## 2-C-methyl-D-erythritol 2,4-cyclodiphosphate synthase, chloroplastic (ISPF) in Arabidopsis thaliana [Q9CAK8]

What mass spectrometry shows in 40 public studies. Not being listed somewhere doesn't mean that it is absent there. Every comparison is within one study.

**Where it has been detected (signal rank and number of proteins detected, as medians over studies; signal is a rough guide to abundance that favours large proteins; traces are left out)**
shoot; #1200 of 4100 (4 studies, 900 to 2500)
seedling (Arabidopsis thaliana with Actinacidiphila bryophytorum); #920 of 2400 (1 study)
seedling; #1300 of 4300 (17 studies, middle half 940 to 1600)
seedling (Arabidopsis thaliana with Actinacidiphila cocklensis); #950 of 2400 (1 study)
rosette; #1100 of 3100 (4 studies, 750 to 2100)
whole plant; #1400 of 4600 (5 studies, 300 to 1900)
leaf; #1200 of 3000 (9 studies, middle half 880 to 1300)
cell suspension culture; #2500 of 4800 (1 study)
seed; #3200 of 7800 (1 study)

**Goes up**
24 h white light vs 0 h (etiolated), in whole seedlings of Arabidopsis thaliana Col-0 grown 3 days in the dark: 2.1x (n=3)
48 h white light vs 0 h (etiolated), in whole seedlings of Arabidopsis thaliana Col-0 grown 3 days in the dark: 3.5x (n=3)
72 h white light vs 0 h (etiolated), in whole seedlings of Arabidopsis thaliana Col-0 grown 3 days in the dark: 3.4x (n=3)
96 h white light vs 0 h (etiolated), in whole seedlings of Arabidopsis thaliana Col-0 grown 3 days in the dark: 4x (n=3)

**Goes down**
cold (5 °C, 7 days) at low light vs 20 °C at standard light, both with dexamethasone, in leaves of hydroponically grown Arabidopsis thaliana plants carrying dexamethasone-inducible Agrobacterium ipt (DEX:IPT): 3.4x
150 mM NaCl for 2 days vs untreated, in bes1-D, in seedlings of Arabidopsis thaliana bes1-D mutant: 4.2x (n=3)
lincomycin vs untreated, in Col-0, in 6-day-old Arabidopsis thaliana Col-0 seedlings: 2.2x (n=3)
nitrogen starvation vs control with nitrogen, in Arabidopsis thaliana Col-0 plants: 2x (n=4)
nitrogen starvation vs control with nitrogen, in atg5 knockout, in Arabidopsis thaliana plants: 2.3x (n=4)
nitrogen starvation vs control with nitrogen, in atg7 knockout, in Arabidopsis thaliana plants: 1.9x (n=4)
nitrogen starvation vs control with nitrogen, in atg8 nine-gene mutant, in Arabidopsis thaliana plants: 1.9x (n=4)